**PER37, Peroxidase 37, Arabidopsis thaliana [Q9LDN9]**

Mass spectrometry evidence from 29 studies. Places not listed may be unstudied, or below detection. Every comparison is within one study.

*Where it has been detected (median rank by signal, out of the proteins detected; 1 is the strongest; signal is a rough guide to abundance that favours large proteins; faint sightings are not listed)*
- cultured cells  #240 of 5100 (2 studies, 85 to 390)
- cell suspension culture  #430 of 4800 (1 study)
- root  #470 of 4800 (7 studies, 120 to 2100)
- whole plant  #1200 of 5600 (4 studies, 850 to 4000)
- seedling (Arabidopsis thaliana with Actinacidiphila bryophytorum)  #1400 of 2400 (1 study)
- seedling  #1900 of 4300 (10 studies, middle half 1500 to 2500)
- seedling (Arabidopsis thaliana with Actinacidiphila cocklensis)  #1400 of 2400 (1 study)
- leaf  #2300 of 4300 (1 study)

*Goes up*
- ciaf1-1 mutant vs wild type Col-0, in leaves of mature rosette of Arabidopsis thaliana: 1.4x (n=2)
- pNHP1 line vs wild type, in leaves of 28-day-old Arabidopsis thaliana plants: 2.9x (n=3)
- pNHP2 line vs wild type, in leaves of 28-day-old Arabidopsis thaliana plants: 3.8x (n=3)
- G. diazotrophicus PAL5 volatiles (21 days) vs no volatiles, in roots of Arabidopsis thaliana seedlings: 1.8x (n=3)
- snap33-1 mutant vs wild type, in 12-day-old Arabidopsis thaliana seedlings: 6.5x (n=3)
- var1-1 mutant vs wild type, under cold stress at 12 °C, in whole Arabidopsis thaliana plants: 2.4x (n=3)
- carbon starvation vs control with carbon, in Arabidopsis thaliana Col-0 plants: 1.8x (n=4)

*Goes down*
- 96 h white light vs 0 h (etiolated), in whole seedlings of Arabidopsis thaliana Col-0 grown 3 days in the dark: 2.7x (n=3)
- light-grown vs dark-grown, in Arabidopsis thaliana cell suspension cultures: 3.8x (n=4)
- nitrogen starvation vs control with nitrogen, in Arabidopsis thaliana Col-0 plants: 1.7x (n=4)